## ALDH1A1 Aldehyde dehydrogenase 1 family member A1 in Chlorocebus sabaeus

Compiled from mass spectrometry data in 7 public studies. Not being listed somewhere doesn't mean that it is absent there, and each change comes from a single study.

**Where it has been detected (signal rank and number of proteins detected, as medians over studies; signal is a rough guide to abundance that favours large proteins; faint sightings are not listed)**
* Vero E6 cells; rank 53 of 5100 (2 studies, 43 to 63)
* Vero E6 cells (Chlorocebus sabaeus with Severe acute respiratory syndrome coronavirus 2); rank 59 of 2900 (6 studies, 35 to 64)
* COS-7 cells; rank 400 of 7900 (1 study)